## Arabidopsis thaliana EOL1 Protein ENHANCER OF LHP1 1

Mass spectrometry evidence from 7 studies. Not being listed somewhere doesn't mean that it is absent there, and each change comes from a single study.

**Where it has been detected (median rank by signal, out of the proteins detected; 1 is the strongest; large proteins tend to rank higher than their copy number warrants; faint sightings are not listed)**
- cell suspension culture | #2900 of 4800 (1 study)
- seedling | #3400 of 5800 (1 study)
- whole plant | #6800 of 10000 (1 study)

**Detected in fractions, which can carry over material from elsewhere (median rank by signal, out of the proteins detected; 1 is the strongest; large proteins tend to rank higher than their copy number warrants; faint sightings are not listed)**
- cultured cells, clathrin-coated vesicles | #670 of 3400 (1 study)

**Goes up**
- phosphite vs phosphate-starved [Arabidopsis thaliana suspension cell cultures]: 1.8× (n=4)

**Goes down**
- light-grown vs dark-grown [Arabidopsis thaliana cell suspension cultures]: 1.8× (n=4)

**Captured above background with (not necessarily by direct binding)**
- GBPL3-TurboID-3HA pull-down vs wild-type control pull-down [streptavidin pull-downs from biotin-treated 7-day-old Arabidopsis thaliana seedlings]: 2.5× (n=2)
- CHR4 pull-down vs YFP alone [GFP-trap pull-downs from nuclei of Arabidopsis thaliana shoot tissue]: quantified only in CHR4 bait (n=3)
- AP1 pull-down vs YFP alone [GFP-trap pull-downs from nuclei of Arabidopsis thaliana shoot tissue]: quantified only in AP1 bait (n=3)